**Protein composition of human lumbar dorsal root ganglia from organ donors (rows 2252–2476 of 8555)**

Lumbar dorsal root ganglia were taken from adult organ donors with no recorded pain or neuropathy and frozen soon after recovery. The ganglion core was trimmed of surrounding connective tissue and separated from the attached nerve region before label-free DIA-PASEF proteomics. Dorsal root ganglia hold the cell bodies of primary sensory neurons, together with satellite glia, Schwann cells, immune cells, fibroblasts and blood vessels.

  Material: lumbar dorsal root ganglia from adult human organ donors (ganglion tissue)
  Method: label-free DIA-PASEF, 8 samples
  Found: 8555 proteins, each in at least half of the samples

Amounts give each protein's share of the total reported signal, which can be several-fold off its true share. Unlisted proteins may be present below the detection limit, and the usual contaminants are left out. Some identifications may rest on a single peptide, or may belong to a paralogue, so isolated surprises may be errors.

  FMR1 (Fragile X messenger ribonucleoprotein 1) | 57 ppm
  NDUFB5 (NADH dehydrogenase [ubiquinone] 1 beta subcomplex subunit 5, mitochondrial) | 57 ppm
  FNTA (Protein farnesyltransferase/geranylgeranyltransferase type-1 subunit alpha) | 57 ppm
  NECAP1 (Adaptin ear-binding coat-associated protein 1) | 57 ppm
  EPS8 (Epidermal growth factor receptor kinase substrate 8) | 57 ppm
  CCNL1 (Cyclin-L1) | 57 ppm
  ARL1 (ADP-ribosylation factor-like protein 1) | 57 ppm
  TRA2A (Transformer-2 protein homolog alpha) | 57 ppm
  DGLUCY (D-glutamate cyclase, mitochondrial) | 57 ppm
  HMGN1 (Non-histone chromosomal protein HMG-14) | 57 ppm
  ARPC5L (Actin-related protein 2/3 complex subunit 5-like protein) | 57 ppm
  UBFD1 (Ubiquitin domain-containing protein UBFD1) | 57 ppm
  PALLD (Palladin) | 57 ppm
  ACP2 (Lysosomal acid phosphatase) | 57 ppm
  VWA5A (von Willebrand factor A domain-containing protein 5A) | 57 ppm
  PPP1CC (Serine/threonine-protein phosphatase PP1-gamma catalytic subunit) | 57 ppm
  DENR (Density-regulated protein) | 56 ppm
  ZMPSTE24 (CAAX prenyl protease 1 homolog) | 56 ppm
  SMARCC1 (SWI/SNF complex subunit SMARCC1) | 56 ppm
  AMPH (Amphiphysin) | 56 ppm
  SLC1A5 (Neutral amino acid transporter B(0)) | 56 ppm
  FCGR2A (Low affinity immunoglobulin gamma Fc region receptor II-a) | 56 ppm
  NUDCD2 (NudC domain-containing protein 2) | 56 ppm
  UBE3A (Ubiquitin-protein ligase E3A) | 56 ppm
  MYG1 (MYG1 exonuclease) | 56 ppm
  EIF3H (Eukaryotic translation initiation factor 3 subunit H) | 56 ppm
  SH3GLB1 (Endophilin-B1) | 56 ppm
  GNB2 (Guanine nucleotide-binding protein G(I)/G(S)/G(T) subunit beta-2) | 56 ppm
  SMAP1 (Stromal membrane-associated protein 1) | 56 ppm
  CSRP2 (Cysteine and glycine-rich protein 2) | 56 ppm
  IGLV3-25 (Immunoglobulin lambda variable 3-25) | 56 ppm
  KLKB1 (Plasma kallikrein) | 56 ppm
  ITGB8 (Integrin beta-8) | 56 ppm
  NLN (Neurolysin, mitochondrial) | 56 ppm
  SRRM2 (Serine/arginine repetitive matrix protein 2) | 56 ppm
  POLR2E (DNA-directed RNA polymerases I, II, and III subunit RPABC1) | 56 ppm
  FN3KRP (Ketosamine-3-kinase) | 56 ppm
  USP6NL (USP6 N-terminal-like protein) | 56 ppm
  ACTL6A (Actin-like protein 6A) | 56 ppm
  LMAN2L (VIP36-like protein) | 56 ppm
  RABGGTB (Geranylgeranyl transferase type-2 subunit beta) | 56 ppm
  DCTN5 (Dynactin subunit 5) | 56 ppm
  UBE2O ((E3-independent) E2 ubiquitin-conjugating enzyme) | 56 ppm
  ACIN1 (Apoptotic chromatin condensation inducer in the nucleus) | 56 ppm
  SCRIB | 56 ppm
  PLXNB2 (Plexin-B2) | 56 ppm
  CHMP1A (Charged multivesicular body protein 1a) | 56 ppm
  SEC11C (Signal peptidase complex catalytic subunit SEC11C) | 56 ppm
  LYPLAL1 (Lysophospholipase-like protein 1) | 56 ppm
  NRP2 (Neuropilin-2) | 56 ppm
  LANCL3 (LanC-like protein 3) | 56 ppm
  TMEM192 (Transmembrane protein 192) | 55 ppm
  BTF3 (Transcription factor BTF3) | 55 ppm
  ADSS2 (Adenylosuccinate synthetase isozyme 2) | 55 ppm
  MXRA8 (Matrix remodeling-associated protein 8) | 55 ppm
  ITGA3 (Integrin alpha-3) | 55 ppm
  GMPR2 (GMP reductase 2) | 55 ppm
  CBFB (Core-binding factor subunit beta) | 55 ppm
  THBS3 (Thrombospondin-3) | 55 ppm
  PAXX (Protein PAXX) | 55 ppm
  ADAM17 (Disintegrin and metalloproteinase domain-containing protein 17) | 55 ppm
  SNRNP200 (U5 small nuclear ribonucleoprotein 200 kDa helicase) | 55 ppm
  COL16A1 (Collagen alpha-1(XVI) chain) | 55 ppm
  VWF (von Willebrand factor) | 55 ppm
  TPR (Nucleoprotein TPR) | 55 ppm
  IFNAR1 (Interferon alpha/beta receptor 1) | 55 ppm
  SETD7 (Histone-lysine N-methyltransferase SETD7) | 55 ppm
  KNDC1 (Kinase non-catalytic C-lobe domain-containing protein 1) | 55 ppm
  BST1 (ADP-ribosyl cyclase/cyclic ADP-ribose hydrolase 2) | 55 ppm
  LUC7L (Putative RNA-binding protein Luc7-like 1) | 55 ppm
  TTLL12 (Tubulin--tyrosine ligase-like protein 12) | 55 ppm
  CCDC22 (Coiled-coil domain-containing protein 22) | 55 ppm
  URM1 (Ubiquitin-related modifier 1) | 55 ppm
  NNMT (Nicotinamide N-methyltransferase) | 55 ppm
  AGA (N(4)-(beta-N-acetylglucosaminyl)-L-asparaginase) | 55 ppm
  ADPRS (ADP-ribosylhydrolase ARH3) | 55 ppm
  RGS3 (Regulator of G-protein signaling 3) | 55 ppm
  PTBP3 (Polypyrimidine tract-binding protein 3) | 55 ppm
  GCLM (Glutamate--cysteine ligase regulatory subunit) | 55 ppm
  STRBP (Spermatid perinuclear RNA-binding protein) | 55 ppm
  FOLR2 (Folate receptor beta) | 55 ppm
  CCAR2 (Cell cycle and apoptosis regulator protein 2) | 55 ppm
  AGL (Glycogen debranching enzyme) | 54 ppm
  ACBD3 (Golgi resident protein GCP60) | 54 ppm
  AP3S1 (AP-3 complex subunit sigma-1) | 54 ppm
  SUMF2 (Inactive C-alpha-formylglycine-generating enzyme 2) | 54 ppm
  WASHC5 (WASH complex subunit 5) | 54 ppm
  NFS1 (Cysteine desulfurase) | 54 ppm
  RFTN1 (Raftlin) | 54 ppm
  WDFY1 (WD repeat and FYVE domain-containing protein 1) | 54 ppm
  ETFDH (Electron transfer flavoprotein-ubiquinone oxidoreductase, mitochondrial) | 54 ppm
  TOMM22 (Mitochondrial import receptor subunit TOM22 homolog) | 54 ppm
  WDR77 (Methylosome protein WDR77) | 54 ppm
  PMPCB (Mitochondrial-processing peptidase subunit beta) | 54 ppm
  CMPK2 (UMP-CMP kinase 2, mitochondrial) | 54 ppm
  TRIM21 (E3 ubiquitin-protein ligase TRIM21) | 54 ppm
  SRGAP1 (SLIT-ROBO Rho GTPase-activating protein 1) | 54 ppm
  ALDH3B1 (Aldehyde dehydrogenase family 3 member B1) | 54 ppm
  DOCK1 (Dedicator of cytokinesis protein 1) | 54 ppm
  DTYMK (Thymidylate kinase) | 54 ppm
  VBP1 (Prefoldin subunit 3) | 54 ppm
  SIGMAR1 (Sigma non-opioid intracellular receptor 1) | 54 ppm
  PSMD7 (26S proteasome non-ATPase regulatory subunit 7) | 54 ppm
  VAMP3 (Vesicle-associated membrane protein 3) | 54 ppm
  AK4 (Adenylate kinase 4, mitochondrial) | 54 ppm
  SUPT16H (FACT complex subunit SPT16) | 54 ppm
  ACY1 (Aminoacylase-1) | 54 ppm
  TKFC (Triokinase/FMN cyclase) | 54 ppm
  HDGFL2 (Hepatoma-derived growth factor-related protein 2) | 54 ppm
  DOCK5 (Dedicator of cytokinesis protein 5) | 54 ppm
  NUDT21 (Cleavage and polyadenylation specificity factor subunit 5) | 54 ppm
  CYFIP2 (Cytoplasmic FMR1-interacting protein 2) | 54 ppm
  RCN2 (Reticulocalbin-2) | 54 ppm
  IGF2R (Cation-independent mannose-6-phosphate receptor) | 54 ppm
  TACC1 (Transforming acidic coiled-coil-containing protein 1) | 54 ppm
  RRM2B (Ribonucleoside-diphosphate reductase subunit M2 B) | 54 ppm
  PGM5 (Phosphoglucomutase-like protein 5) | 54 ppm
  ARPC1A (Actin-related protein 2/3 complex subunit 1A) | 54 ppm
  CERS2 (Ceramide synthase 2) | 54 ppm
  RPRD1B (Regulation of nuclear pre-mRNA domain-containing protein 1B) | 54 ppm
  FKBP9 (Peptidyl-prolyl cis-trans isomerase FKBP9) | 54 ppm
  CYP51A1 (Lanosterol 14-alpha demethylase) | 54 ppm
  MTMR11 (Myotubularin-related protein 11) | 54 ppm
  CYP1B1 (Cytochrome P450 1B1) | 54 ppm
  OTOF (Otoferlin) | 53 ppm
  CEP135 (Centrosomal protein of 135 kDa) | 53 ppm
  ARMCX1 (Armadillo repeat-containing X-linked protein 1) | 53 ppm
  S100A8 (Protein S100-A8) | 53 ppm
  NAXD (ATP-dependent (S)-NAD(P)H-hydrate dehydratase) | 53 ppm
  UBLCP1 (Ubiquitin-like domain-containing CTD phosphatase 1) | 53 ppm
  EIF2A (Eukaryotic translation initiation factor 2A) | 53 ppm
  COPS8 (COP9 signalosome complex subunit 8) | 53 ppm
  WDR48 (WD repeat-containing protein 48) | 53 ppm
  THOP1 (Thimet oligopeptidase) | 53 ppm
  NUP93 (Nuclear pore complex protein Nup93) | 53 ppm
  IDH3G (Isocitrate dehydrogenase [NAD] subunit gamma, mitochondrial) | 53 ppm
  FHDC1 (FH2 domain-containing protein 1) | 53 ppm
  MTA2 (Metastasis-associated protein MTA2) | 53 ppm
  DEF6 (Differentially expressed in FDCP 6 homolog) | 53 ppm
  GPC6 (Glypican-6) | 53 ppm
  C18orf63 (Uncharacterized protein C18orf63) | 53 ppm
  HSP90B2P (Putative endoplasmin-like protein) | 53 ppm
  PRUNE2 (Protein prune homolog 2) | 53 ppm
  OGA (Protein O-GlcNAcase) | 53 ppm
  PCK2 (Phosphoenolpyruvate carboxykinase [GTP], mitochondrial) | 53 ppm
  TBCD (Tubulin-specific chaperone D) | 53 ppm
  PPP5C (Serine/threonine-protein phosphatase 5) | 53 ppm
  SEL1L (Protein sel-1 homolog 1) | 53 ppm
  NTPCR (Cancer-related nucleoside-triphosphatase) | 53 ppm
  C20orf27 | 53 ppm
  ECM1 (Extracellular matrix protein 1) | 53 ppm
  MRPL22 (Large ribosomal subunit protein uL22m) | 53 ppm
  POMGNT2 (Protein O-linked-mannose beta-1,4-N-acetylglucosaminyltransferase 2) | 53 ppm
  RAI14 (Ankycorbin) | 53 ppm
  ARPIN (Arpin) | 53 ppm
  AFDN (Afadin) | 53 ppm
  PAK1 (Serine/threonine-protein kinase PAK 1) | 52 ppm
  DDX58 | 52 ppm
  OSTF1 (Osteoclast-stimulating factor 1) | 52 ppm
  PTPRC (Receptor-type tyrosine-protein phosphatase C) | 52 ppm
  CTSK (Cathepsin K) | 52 ppm
  KCNAB2 (Voltage-gated potassium channel subunit beta-2) | 52 ppm
  RBM14 (RNA-binding protein 14) | 52 ppm
  SCD5 (Stearoyl-CoA desaturase 5) | 52 ppm
  SNU13 (NHP2-like protein 1) | 52 ppm
  SMARCA5 (SWI/SNF-related matrix-associated actin-dependent regulator of chromatin subfamily A member 5) | 52 ppm
  ITGAM (Integrin alpha-M) | 52 ppm
  QPRT (Nicotinate-nucleotide pyrophosphorylase [carboxylating]) | 52 ppm
  PPP6C (Serine/threonine-protein phosphatase 6 catalytic subunit) | 52 ppm
  RMDN1 (Regulator of microtubule dynamics protein 1) | 52 ppm
  CSNK2B (Casein kinase II subunit beta) | 52 ppm
  ATP6AP1 (V-type proton ATPase subunit S1) | 52 ppm
  B3GAT3 (Galactosylgalactosylxylosylprotein 3-beta-glucuronosyltransferase 3) | 52 ppm
  PGRMC2 (Membrane-associated progesterone receptor component 2) | 52 ppm
  STK10 (Serine/threonine-protein kinase 10) | 52 ppm
  DYNC1I1 (Cytoplasmic dynein 1 intermediate chain 1) | 52 ppm
  AP3D1 (AP-3 complex subunit delta-1) | 52 ppm
  TJP2 (Tight junction protein 2) | 52 ppm
  OLFML2A (Olfactomedin-like protein 2A) | 52 ppm
  GBE1 (1,4-alpha-glucan-branching enzyme) | 52 ppm
  HSPA12B (Heat shock 70 kDa protein 12B) | 52 ppm
  TRIP10 (Cdc42-interacting protein 4) | 52 ppm
  PDE6D (Retinal rod rhodopsin-sensitive cGMP 3',5'-cyclic phosphodiesterase subunit delta) | 52 ppm
  PTPN23 (Tyrosine-protein phosphatase non-receptor type 23) | 52 ppm
  TTC1 (Tetratricopeptide repeat protein 1) | 52 ppm
  HMOX1 (Heme oxygenase 1) | 52 ppm
  RANGAP1 (Ran GTPase-activating protein 1) | 52 ppm
  AIF1L (Allograft inflammatory factor 1-like) | 51 ppm
  METTL7B | 51 ppm
  FAM114A1 (Protein NOXP20) | 51 ppm
  MAPK8IP3 (C-Jun-amino-terminal kinase-interacting protein 3) | 51 ppm
  NPC2 (NPC intracellular cholesterol transporter 2) | 51 ppm
  RSL1D1 (Ribosomal L1 domain-containing protein 1) | 51 ppm
  PRKG1 (cGMP-dependent protein kinase 1) | 51 ppm
  COPS6 (COP9 signalosome complex subunit 6) | 51 ppm
  IGKV2-24 (Immunoglobulin kappa variable 2-24) | 51 ppm, detected in 7 of 8
  TARS3 (Threonine--tRNA ligase 2, cytoplasmic) | 51 ppm
  FIS1 (Mitochondrial fission 1 protein) | 51 ppm
  UBXN6 (UBX domain-containing protein 6) | 51 ppm
  SCAMP2 (Secretory carrier-associated membrane protein 2) | 51 ppm
  PNPLA6 (Patatin-like phospholipase domain-containing protein 6) | 51 ppm
  RAB4A (Ras-related protein Rab-4A) | 51 ppm
  PLAA (Phospholipase A-2-activating protein) | 51 ppm
  AKR7L (Aflatoxin B1 aldehyde reductase member 4) | 51 ppm
  KIF13B (Kinesin-like protein KIF13B) | 51 ppm
  STAT2 (Signal transducer and activator of transcription 2) | 51 ppm
  GPAA1 (GPI-anchor transamidase component GPAA1) | 51 ppm
  PTPRZ1 (Receptor-type tyrosine-protein phosphatase zeta) | 51 ppm
  TNKS1BP1 (182 kDa tankyrase-1-binding protein) | 51 ppm
  DIP2B (Disco-interacting protein 2 homolog B) | 51 ppm
  CPSF6 (Cleavage and polyadenylation specificity factor subunit 6) | 51 ppm
  PPP1R12A (Protein phosphatase 1 regulatory subunit 12A) | 51 ppm
  VIT (Vitrin) | 51 ppm
  PNPT1 (Polyribonucleotide nucleotidyltransferase 1, mitochondrial) | 51 ppm
  GUSB (Beta-glucuronidase) | 51 ppm
  AIDA (Axin interactor, dorsalization-associated protein) | 51 ppm
  AHCYL2 (Adenosylhomocysteinase 3) | 51 ppm
  CSK (Tyrosine-protein kinase CSK) | 51 ppm
  SMARCA2 (SWI/SNF-related matrix-associated actin-dependent regulator of chromatin subfamily A member 2) | 51 ppm
  PLCB3 (1-phosphatidylinositol 4,5-bisphosphate phosphodiesterase beta-3) | 51 ppm
  SAE1 (SUMO-activating enzyme subunit 1) | 50 ppm
  GNL1 (Guanine nucleotide-binding protein-like 1) | 50 ppm
  MANBA (Beta-mannosidase) | 50 ppm
  SMARCA1 (SWI/SNF-related matrix-associated actin-dependent regulator of chromatin subfamily A member 1) | 50 ppm
  ABCF1 (ATP-binding cassette sub-family F member 1) | 50 ppm